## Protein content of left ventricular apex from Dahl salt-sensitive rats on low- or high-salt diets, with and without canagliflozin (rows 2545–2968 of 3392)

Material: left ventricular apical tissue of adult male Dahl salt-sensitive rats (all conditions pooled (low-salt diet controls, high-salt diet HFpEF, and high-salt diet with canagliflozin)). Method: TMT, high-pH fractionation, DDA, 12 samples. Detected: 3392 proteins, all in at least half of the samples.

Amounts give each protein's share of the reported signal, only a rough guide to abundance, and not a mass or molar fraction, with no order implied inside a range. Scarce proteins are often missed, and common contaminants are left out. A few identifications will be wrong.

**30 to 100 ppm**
symbol	name
A0A0G2JZT9	DNA-directed RNA polymerases I, II, and III subunit RPABC5
A0A0G2K0N6	Ig-like domain-containing protein
AABR07026291.1	Ac1288
Abcc1	Multidrug resistance-associated protein 1
Abcg3l4	Similar to ATP-binding cassette, sub-family G (WHITE), member 3
Abhd12	Lysophosphatidylserine lipase ABHD12
Abi1	Abl interactor 1
Ablim3	Actin-binding LIM protein family, member 3
Abracl	ABRA C-terminal-like
Abraxas2	Abraxas 2, BRISC complex subunit
Acot3	Acyl-CoA thioesterase 3
Actbl2	Actin, beta-like 2
Actl6a	Actin-like 6A
Adam10	Disintegrin and metalloproteinase domain-containing protein 10
Adck5	AarF domain-containing kinase 5
Adss	Adenylosuccinate synthetase isozyme 2
Akt1	RAC-alpha serine/threonine-protein kinase
Alkbh3	Alpha-ketoglutarate-dependent dioxygenase alkB homolog 3
Alkbh7	AlkB homolog 7
Alpk2	Alpha-kinase 2
Alyref	Aly/REF export factor
Ap1s2	AP complex subunit sigma
Arf5	ADP-ribosylation factor 5
Arfip1	Arfaptin-1
Arhgef1	Rho guanine nucleotide exchange factor 1
Armcx3	Armadillo repeat-containing X-linked protein 3
Atg3	Ubiquitin-like-conjugating enzyme ATG3
Atl2	Atlastin GTPase 2
Atl3	Atlastin-3
Basp1	Brain acid soluble protein 1
Bckdk	Branched-chain alpha-ketoacid dehydrogenase kinase
Brd4	Bromodomain-containing 4
Bri3bp	BRI3-binding protein
Bst2	Bone marrow stromal antigen 2
Btf3l4	Transcription factor BTF3
C1qa	Complement C1q subcomponent subunit A
C2	Complement component C2
C4b	Complement C4B (Chido blood group)
Ca3	Carbonic anhydrase 3
Cab39l	Calcium-binding protein 39-like
Capza1	F-actin-capping protein subunit alpha-1
Card19	Caspase recruitment domain family, member 19
Cav2	Caveolin-2
Cavin3	Caveolae-associated protein 3
Cbr3	Carbonyl reductase [NADPH] 3
Cbx3	Chromobox 3
Ccdc124	Coiled-coil domain-containing 124
Ccdc91	Coiled-coil domain-containing protein 91
Cd200	OX-2 membrane glycoprotein
Cd2ap	CD2-associated protein
Cd300lg	Cd300 molecule-like family member G
Cd63	CD63 antigen
Cdc37l1	Hsp90 co-chaperone Cdc37-like 1
Cdc5l	Cell division cycle 5-like protein
Celf1	CUGBP Elav-like family member 1
Cenpv	Centromere protein V
Cep131	5-azacytidine induced gene 1 (Predicted), isoform CRA_a
Chchd7	Coiled-coil-helix-coiled-coil-helix domain-containing 7
Chd4	Chromodomain helicase DNA-binding protein 4
Chid1	Chitinase domain-containing protein 1
Chkb	Choline/ethanolamine kinase
Chmp3	Charged multivesicular body protein 3
Chpt1	Cholinephosphotransferase 1
Ciao2a	Cytosolic iron-sulfur assembly component 2A
Clasp2	CLIP-associating protein 2
Clec14a	C-type lectin domain family 14, member a
Clic2	Chloride intracellular channel protein 2
Cmc2	COX assembly mitochondrial protein
Cnot1	CCR4-NOT transcription complex, subunit 1
Cog2	Component of oligomeric golgi complex 2
Col4a1	Collagen type IV alpha 1 chain
Col6a6	Collagen type VI alpha 6 chain
Cope	Coatomer protein complex, subunit epsilon
Cox17	Cytochrome C oxidase assembly protein COX17
Cox20	Cytochrome c oxidase assembly factor COX20
Cpn2	Uncharacterized protein
Cpsf7	Cleavage and polyadenylation specificity factor subunit 7
Crocc	Ciliary rootlet coiled-coil, rootletin
Crp	C-reactive protein
Crppa	D-ribitol-5-phosphate cytidylyltransferase
Cryz	Quinone oxidoreductase
Csnk1g1/Csnk1g3/Csnk1g2	Casein kinase I isoform gamma-1
Cux1	Homeobox protein cut-like 1
Cyp27a1	Sterol 26-hydroxylase, mitochondrial
Daam1	Dishevelled associated activator of morphogenesis 1 (Predicted)
Dcakd	Dephospho-CoA kinase domain-containing protein
Dennd4c	DENN domain-containing 4C
Dhrs7b	Dehydrogenase/reductase SDR family member 7B
Diaph1	Protein diaphanous homolog 1
Dis3l2	DIS3-like exonuclease 2
Dnaja1	DnaJ homolog subfamily A member 1
Dync1li2	Cytoplasmic dynein 1 light intermediate chain 2
Ecm1	Extracellular matrix protein 1
Eefsec	Eukaryotic elongation factor, selenocysteine-tRNA-specific
Efl1	Elongation factor-like GTPase 1
Ei24	Etoposide-induced protein 2.4 homolog
Eif1	Eukaryotic translation initiation factor 1
Eif2a	Eukaryotic translation initiation factor 2A
Emc8	ER membrane protein complex subunit 8
Endod1	Endonuclease domain containing 1
Erlin1	ER lipid raft-associated 1
Ewsr1	Ewing sarcoma breakpoint region 1
Exoc3	Exocyst complex component 3
F10	Coagulation factor X
Fadd	FAS-associated death domain protein
Fbxl20	F-box/LRR-repeat protein 20
Fbxw17	F-box and WD-40 domain protein 17
Fcgrt	IgG receptor FcRn large subunit p51
Fcho2	F-BAR domain only protein 2
Fggy	FGGY carbohydrate kinase domain-containing
Fkbp10	Peptidylprolyl isomerase
Fsd1l	Fibronectin type III and SPRY domain-containing 1-like
Fubp3	Far upstream element-binding protein 3
G4	Uncharacterized protein C6orf47 homolog
Gba	Glucosylceramidase
Gbp3	Guanylate-binding protein 3
Gbp6	Guanylate-binding protein family member 6
Gcat	Glycine C-acetyltransferase (2-amino-3-ketobutyrate-coenzyme A ligase)
Gclc	Glutamate--cysteine ligase catalytic subunit
Gdpd1	Lysophospholipase D GDPD1
Glrx2	Glutaredoxin-2, mitochondrial
Glyr1	Cytokine-like nuclear factor N-PAC
Gmppb	GDP-mannose pyrophosphorylase B
Gnai3	Guanine nucleotide-binding protein G(i) subunit alpha-3
Gnaq	Guanine nucleotide-binding protein G(q) subunit alpha
Gng2	Guanine nucleotide-binding protein subunit gamma
Golgb1	Rat GCP360
Golim4	Golgi integral membrane protein 4
Golph3	Golgi phosphoprotein 3
Gosr1	Golgi SNAP receptor complex member 1
Gpat3	Glycerol-3-phosphate acyltransferase 3
Gpsm1	G-protein-signaling modulator 1
Gstm1	Glutathione S-transferase Mu 1
Gtpbp3	5-taurinomethyluridine-[tRNA] synthase subunit GTPB3, mitochondrial
Guf1	Translation factor GUF1, mitochondrial
Hdac6	Histone deacetylase 6
Hdgfl2	Hepatoma-derived growth factor-related protein 2
Hmga1	High mobility group protein HMG-I/HMG-Y
Hmgb3	Hmgb3 protein
Hnrnph3	Heterogeneous nuclear ribonucleoprotein H3
Hnrnpll	Heterogeneous nuclear ribonucleoprotein L-like
Hnrnpr	Heterogeneous nuclear ribonucleoprotein R
Hsd11b1	11-beta-hydroxysteroid dehydrogenase 1
Hspa14	Heat shock 70 kDa protein 14
Hspb3	Heat shock protein beta-3
Iah1	Isoamyl acetate-hydrolyzing esterase 1 homolog
Ik	Protein Red
Ilkap	Integrin-linked kinase-associated serine/threonine phosphatase 2C
Ipo4	Importin 4
Jagn1	Protein jagunal homolog 1
Kalrn	Kalirin
Kank3	Ankyrin repeat domain 47 (Predicted)
Kcmf1	Potassium channel modulatory factor 1
Kcnj11	ATP-sensitive inward rectifier potassium channel 11
Larp1	La ribonucleoprotein 1, translational regulator
Lima1	LIM domain and actin-binding protein 1
Limd1	LIM domain-containing protein 1
LOC100174910	Glutaredoxin-like protein
LOC100364509	S4 RNA-binding domain-containing protein
LOC100912534	DNA-directed RNA polymerases I, II, and III subunit RPABC3
LOC100912604	Spermidine synthase
LOC102553099	N-acetyltransferase domain-containing protein
LOC360919	Similar to alpha-fetoprotein
Lrrc14b	Leucine-rich repeat-containing 14B
Lsm12	LSM12 homolog
Lsm5	U6 snRNA-associated Sm-like protein LSm5
Lsm6	RCG51654, isoform CRA_a
Lsmem1	Leucine-rich single-pass membrane protein 1
Luc7l3	LUC7-like 3 pre-mRNA-splicing factor
Lyn	Tyrosine-protein kinase Lyn
Lypla2	Acyl-protein thioesterase 2
Lztfl1	Leucine zipper transcription factor-like protein 1
Map2k2	Dual specificity mitogen-activated protein kinase kinase 2
Map3k5	Mitogen-activated protein kinase kinase kinase 5
Mapk12	Mitogen-activated protein kinase 12
Mapre3	Microtubule-associated protein RP/EB family member 3
March5	Membrane associated ring-CH-type finger 5
Mark3/Mark2	MAP/microtubule affinity-regulating kinase 3
Mcam	Cell surface glycoprotein MUC18
Mcu	Calcium uniporter protein
Memo1	Protein MEMO1
Mgp	Matrix Gla protein
Micall1	MICAL-like protein 1
Mief2	Mitochondrial elongation factor 2
Mien1	Migration and invasion enhancer 1
Mindy2	MINDY lysine 48 deubiquitinase 2
Mkrn2	Makorin, ring finger protein, 2
Mlf1	Myeloid leukemia factor 1
Mlf2	Myeloid leukemia factor 2
Mpv17	Mitochondrial inner membrane protein Mpv17
Mroh1	Maestro heat-like repeat family member 1
Mrpl22	Large ribosomal subunit protein uL22m
Mrpl27	Mitochondrial ribosomal protein L27
Mrps11	Mitochondrial ribosomal protein S11
Mrps17	Mitochondrial ribosomal protein S17
Mrps24	Mitochondrial ribosomal protein S24
Msrb2	Methionine-R-sulfoxide reductase B2, mitochondrial
Mtdh	Protein LYRIC
Mtfr1l	Mitochondrial fission regulator 1-like
Mtif2	Mitochondrial translational initiation factor 2
Mtmr9	Myotubularin-related protein
Mybbp1a	Myb-binding protein 1A
Mybphl	Myosin-binding protein H-like
Myl1	Myosin light chain 1/3, skeletal muscle isoform
Naa25	N-alpha-acetyltransferase 25, NatB auxiliary subunit
Napepld	N-acyl-phosphatidylethanolamine-hydrolyzing phospholipase D
Naxd	ATP-dependent (S)-NAD(P)H-hydrate dehydratase
Ndrg4	Protein NDRG4
Nefm	Neurofilament medium polypeptide
Nek9	NIMA-related kinase 9
Niban2	Protein Niban 2
Nisch	Nischarin
Nubp1	Cytosolic Fe-S cluster assembly factor NUBP1
Nudt14	Nudix (Nucleoside diphosphate linked moiety X)-type motif 14 (Predicted)
Nudt18	8-oxo-dGDP phosphatase NUDT18
Nudt5	ADP-sugar pyrophosphatase
Nufip2	Nuclear FMR1-interacting protein 2
Osbpl6	Oxysterol-binding protein
Osbpl8	Oxysterol-binding protein
Ostf1	Osteoclast-stimulating factor 1
Otud4	OTU deubiquitinase 4
P20762	Ig gamma-2C chain C region
P20767	Ig lambda-2 chain C region
P4ha1	Prolyl 4-hydroxylase subunit alpha-1
Palldl1	Similar to palladin CGI-151 protein
Pcbd2	Pterin-4 alpha-carbinolamine dehydratase 2
Pcbp4	Poly(rC)-binding protein 4
Pcnp	PEST proteolytic signal-containing nuclear protein
Pcnt	Pericentrin
Pcsk6	Proprotein convertase subtilisin/kexin type 6
Pcyox1	Prenylcysteine oxidase 1
Pcyox1l	Pcyox1l protein
Pdcd10	Programmed cell death protein 10
Pde12	2',5'-phosphodiesterase 12
Pdlim4	PDZ and LIM domain protein 4
Pdpk1	3-phosphoinositide-dependent protein kinase 1
Pea15	Astrocytic phosphoprotein PEA-15
Pfdn5	Prefoldin 5 (Predicted), isoform CRA_a
Pigs	GPI-anchor transamidase component PIGS
Pip4k2a/Pip4k2b	Phosphatidylinositol 5-phosphate 4-kinase type-2 alpha
Pip4p2	Type 2 phosphatidylinositol 4,5-bisphosphate 4-phosphatase
Pkn1	Serine/threonine-protein kinase N1
Plcb3	1-phosphatidylinositol 4,5-bisphosphate phosphodiesterase beta-3
Plekhm2	Pleckstrin homology and RUN domain-containing M2
Pnn	Pinin, desmosome-associated protein
Pon1	Serum paraoxonase/arylesterase 1
Pon2	Serum paraoxonase/arylesterase 2
Ppat	Amidophosphoribosyltransferase
Ppie	Peptidyl-prolyl cis-trans isomerase E
Ppil1	Peptidyl-prolyl cis-trans isomerase
Ppm1k	Protein phosphatase Mn(2+)-dependent 1K
Ppp1ca	Serine/threonine-protein phosphatase PP1-alpha catalytic subunit
Ppp2cb	Serine/threonine-protein phosphatase 2A catalytic subunit beta isoform
Ppp2r5b	Serine/threonine-protein phosphatase 2A 56 kDa regulatory subunit beta isoform
Ppp2r5e	Serine/threonine-protein phosphatase 2A 56 kDa regulatory subunit
Ppp3cb	Serine/threonine-protein phosphatase 2B catalytic subunit beta isoform
Ppp3r1/Ppp3r2	Calcineurin subunit B type 1
Prkca	Protein kinase C alpha type
Prorp	Mitochondrial ribonuclease P catalytic subunit
Prpf31	PRP31 pre-mRNA processing factor 31 homolog (Yeast) (Predicted)
Prpf6	Pre-mRNA-processing factor 6
Prrc1	Protein PRRC1
Prxl2a	Peroxiredoxin-like 2A
Psip1	PC4 and SFRS1-interacting protein
Psmb8	Proteasome subunit beta type-8
Psme3	Proteaseome (Prosome, macropain) 28 subunit, 3
Ptma	Prothymosin alpha
Ptrhd1	Peptidyl-tRNA hydrolase domain-containing 1
Pxmp2	Peroxisomal membrane protein 2
Pycr3	Pyrroline-5-carboxylate reductase 3
Q5U2Q3	Ester hydrolase C11orf54 homolog
Q6AY72	UPF0449 protein C19orf25 homolog
Rab3gap1	Rab3 GTPase-activating protein catalytic subunit
Rabggtb	Geranylgeranyl transferase type-2 subunit beta
Rad21	RAD21 cohesin complex component
Ralgapa1	Ral GTPase-activating protein subunit alpha-1
Ranbp1	RAN-binding protein 1
Rap1gap2	RAP1 GTPase-activating protein 2
Rbbp9	Serine hydrolase RBBP9
Rbm12	Copine-1-like
Rbm3	RNA-binding protein 3
Rbm8a	RNA-binding protein 8A
Rbms1	RNA-binding motif, single-stranded-interacting protein 1
Rbpms2	RNA binding protein, mRNA processing factor 2
Rbx1	E3 ubiquitin-protein ligase RBX1
Rcc2	Regulator of chromosome condensation 2
Rcsd1	RCSD domain containing 1 (Predicted), isoform CRA_b
Rela	Transcription factor p65
Rer1	Protein RER1
Rgs6	Regulator of G-protein-signaling 6
Rilpl1	RILP-like protein 1
Rmdn3	Regulator of microtubule dynamics protein 3
Rpl36a	Large ribosomal subunit protein eL42
Rpl37a	Large ribosomal subunit protein eL43
Rplp1	Large ribosomal subunit protein P1
Rps15	Small ribosomal subunit protein uS19
Rps6ka5	Ribosomal protein S6 kinase
RT1-Bb	Rano class II histocompatibility antigen, B-1 beta chain
Sae1	SUMO-activating enzyme subunit 1
Sap18	Histone deacetylase complex subunit SAP18
Scyl2	SCY1-like pseudokinase 2
Sdcbp	Syntenin-1
Selenoo	Selenoprotein O
Sema3c	Sema3c protein
Sesn1	Sestrin 1
Setd7	Histone-lysine N-methyltransferase SETD7
Sfrs7	RCG61762, isoform CRA_a
Sgpl1	Sphingosine-1-phosphate lyase 1
Shank3	SH3 and multiple ankyrin repeat domains protein 3
Shroom3	Shroom family member 3
Slc25a25/Slc25a41	Mitochondrial adenyl nucleotide antiporter SLC25A25
Slc39a14	Solute carrier family 39 (Zinc transporter), member 14 (Predicted)
Slc3a2	Amino acid transporter heavy chain SLC3A2
Slfn5	Schlafen family member 5
Smarca4	SWI/SNF-related matrix-associated actin-dependent regulator of chromatin subfamily A member 4
Smarcc2	SWI/SNF-related, matrix-associated, actin-dependent regulator of chromatin, subfamily c, member 2
Smarce1	SWI/SNF-related matrix-associated actin-dependent regulator of chromatin subfamily E member 1
Smyd5	SET and MYND domain containing 5 (Predicted)
Snap29	Synaptosomal-associated protein 29
Snupn	Snurportin-1
Sphkap	A-kinase anchor protein SPHKAP
Sptbn2	Spectrin beta chain, non-erythrocytic 2
Srp9	Signal recognition particle 9 kDa protein
Ssr3	Translocon-associated protein subunit gamma
Ssr4	Translocon-associated protein subunit delta
Stard7	StAR-related lipid transfer domain-containing 7
Steap3	Metalloreductase STEAP3
Stk38	Non-specific serine/threonine protein kinase
Stx18	Syntaxin-18
Stx4	Syntaxin-4
Stx5	Syntaxin-5
Sun1	Sad1 and UNC84 domain-containing 1
Tamm41	Phosphatidate cytidylyltransferase, mitochondrial
Tap2	Antigen peptide transporter 2
Tapt1	Transmembrane anterior posterior transformation 1
Tarsl2	Threonyl-tRNA synthetase-like 2
Tatdn3	TatD DNase domain containing 3
Tbc1d17	TBC1 domain family, member 17
Tbce	Tubulin-specific chaperone E
Tcn2	Transcobalamin-2
Thrap3	Thyroid hormone receptor-associated protein 3
Timm29	Translocase of inner mitochondrial membrane 29
Tmed5	Transmembrane emp24 domain-containing protein 5
Tmem11	Transmembrane protein 11, mitochondrial
Tmod4	Tropomodulin 4
Tmtc3	Transmembrane O-mannosyltransferase targeting cadherins 3
Tnfaip8	TNF alpha-induced protein 8
Tnxb	Tnxb protein
Trappc10	Trafficking protein particle complex 10
Trappc4	Trafficking protein particle complex subunit 4
Trim47	Similar to Tripartite motif protein 47
Trip11	Thyroid hormone receptor interactor 11
Trip12	E3 ubiquitin-protein ligase TRIP12
Tsta3	Tissue-specific transplantation antigen P35B
Txndc17	Thioredoxin domain-containing 17
Txnl4a	Thioredoxin-like protein
U2af1	RCG60540, isoform CRA_a
U2surp	U2 snRNP-associated SURP domain-containing
Uaca	Uveal autoantigen with coiled-coil domains and ankyrin repeats
Ube2d1	Ubiquitin-conjugating enzyme E2 D1
Ube2i	SUMO-conjugating enzyme UBC9
Ubxn6	Similar to UBX domain containing 1, isoform CRA_c
Ucp3	Putative mitochondrial transporter UCP3
Uqcc2	Ubiquinol-cytochrome-c reductase complex assembly factor 2
Usp7	Ubiquitin carboxyl-terminal hydrolase 7
Vbp1	Prefoldin subunit 3
Vps45	Vacuolar protein sorting-associated protein 45
Vwa1	von Willebrand factor A domain-containing protein 1
Vwa5a	von Willebrand factor A domain-containing protein 5A
Wasl	Actin nucleation-promoting factor WASL
Wdr5	WD repeat-containing protein 5
Wdr82	WD repeat domain 82
Ybx1/Ybx3	Y-box-binding protein 1
Ythdf3	YTH N(6)-methyladenosine RNA-binding protein 3
Zfp330	Zinc finger protein 330
Zzef1	Zinc finger ZZ-type and EF-hand domain-containing 1

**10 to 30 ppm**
symbol	protein_name
Abr/Bcr	Active breakpoint cluster region-related protein
Acbd3	Golgi resident protein GCP60
Ap3m1	AP-3 complex subunit mu-1
As3mt	Arsenite methyltransferase
Calcrl	Calcitonin gene-related peptide type 1 receptor
Chchd2	Coiled-coil-helix-coiled-coil-helix domain containing 2
Copz2	Coatomer subunit zeta
Cpb2	Carboxypeptidase B2
Dera	Deoxyribose-phosphate aldolase
Dmac2	Distal membrane-arm assembly complex protein 2
Emc3	ER membrane protein complex subunit 3
Epm2a	Laforin
Fam234a	Protein FAM234A
Gbf1	Golgi brefeldin A-resistant guanine nucleotide exchange factor 1
Gkap1	G kinase-anchoring protein 1
Gphn	Gephyrin
Hexb	Beta-hexosaminidase subunit beta
Lbh	LBH regulator of WNT-signaling pathway
LOC681355	Similar to potassium channel tetramerisation domain-containing 12b
Masp1	Mannan-binding lectin serine protease 1
Mical1	[F-actin]-monooxygenase MICAL1
Nppa	Natriuretic peptides A
Nptn	Neuroplastin
Nudcd1	NudC domain-containing 1
Phkg1	Phosphorylase b kinase gamma catalytic chain, skeletal muscle/heart isoform
Ppp6r1	Protein phosphatase 6, regulatory subunit 1
Prnp	Major prion protein
Prorsd1	Prolyl-tRNA synthetase-associated domain-containing 1
Ptpn1	Tyrosine-protein phosphatase non-receptor type 1
Rbbp7	Histone-binding protein RBBP7
Rbfox2	RNA binding protein fox-1 homolog 2
Rnf14	RBR-type E3 ubiquitin transferase
Scfd1	Sec1 family domain-containing protein 1
Sik3	SIK family kinase 3
Smad4	Mothers against decapentaplegic homolog 4
Smim12	Small integral membrane protein 12
Snca	Alpha-synuclein
Stau2	Double-stranded RNA-binding protein Staufen homolog 2
Svip	Small VCP/p97-interacting protein
Tax1bp3	Tax1-binding protein 3
Tbcel	Tubulin-specific chaperone cofactor E-like protein
Tbl2	RCG21429, isoform CRA_b
Thnsl2	Threonine synthase-like 2
Tmem126b	Complex I assembly factor TMEM126B, mitochondrial
Tmem88	Transmembrane protein 88
Tsnax	Translin-associated protein X
Uchl1	Ubiquitin carboxyl-terminal hydrolase isozyme L1
Wdr26	WD repeat-containing protein 26